Title: At1g61670, Lung seven transmembrane receptor family protein in Arabidopsis thaliana [Q8GYD0]

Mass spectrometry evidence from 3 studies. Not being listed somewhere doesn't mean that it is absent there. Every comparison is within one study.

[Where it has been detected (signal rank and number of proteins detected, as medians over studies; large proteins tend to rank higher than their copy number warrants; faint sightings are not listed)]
• seed  no. 2800 of 7800 (1 study)

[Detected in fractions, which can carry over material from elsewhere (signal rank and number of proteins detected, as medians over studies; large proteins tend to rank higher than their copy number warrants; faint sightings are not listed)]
• cultured cells, clathrin-coated vesicles  no. 360 of 3400 (1 study)
• seed, monosomes  no. 580 of 6300 (1 study)
• seed, polysomes  no. 1300 of 5300 (1 study)

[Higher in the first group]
• seeds of Arabidopsis thaliana accession Cvi-0 vs seeds of Arabidopsis thaliana accession Col-0 | Cvi-0 vs Col-0, imbibed seeds, monosomal fraction | 2.5× (n=3)

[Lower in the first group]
• seeds of Arabidopsis thaliana accession Col-0 | imbibed (48 h) vs after-ripened seeds, monosomal fraction | 6.4× (n=3)
• seeds of Arabidopsis thaliana accession Cvi-0 | imbibed (48 h) vs after-ripened seeds, monosomal fraction | 1.9× (n=3)